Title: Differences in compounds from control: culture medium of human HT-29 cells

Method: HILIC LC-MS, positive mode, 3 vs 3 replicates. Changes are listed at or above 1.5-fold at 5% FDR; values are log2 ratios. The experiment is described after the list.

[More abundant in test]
Inosine — +3.2, 3/3 agree, q=2e-05
Guanosine — +3.0, 3/3 agree, q=0.006
Deoxyguanosine — +2.0, 3/3 agree, q=0.01
Guanine — +1.9, 3/3 agree, q=0.006
Cytidine — +1.5, 3/3 agree, q=0.0007
Adenosine — +1.3, 3/3 agree, q=0.03
Serotonin — +1.3, 3/3 agree, q=0.01
Putrescine — +0.8, 3/3 agree, q=0.006

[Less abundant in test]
CAR 12:1 — -2.9, 2/2 agree, q=0.01
CAR 12:0 — -1.8, 3/3 agree, q=0.02
5'-Methylthioadenosine — -1.3, 3/3 agree, q=0.03

The comparison: 200 nM Bxa protein vs buffer control. HT-29 human colorectal adenocarcinoma cells were treated with 200 nM of a protein called Bxa or with the same buffer lacking the protein. Culture supernatants were then collected, extracted with isopropanol and profiled by hydrophilic-interaction LC-MS in positive mode. The comparison shows which secreted or leaked small molecules shift in the medium when the epithelial cells are exposed to Bxa.

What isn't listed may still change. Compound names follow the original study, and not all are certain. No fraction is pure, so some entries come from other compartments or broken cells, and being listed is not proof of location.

Purine and pyrimidine nucleosides and bases accumulate in the medium after Bxa exposure: inosine, guanosine, deoxyguanosine, guanine, cytidine and adenosine. This pattern points to increased nucleotide turnover or to release of intracellular contents. Serotonin also rises, while the medium-chain acylcarnitines CAR 12:1 and CAR 12:0 fall.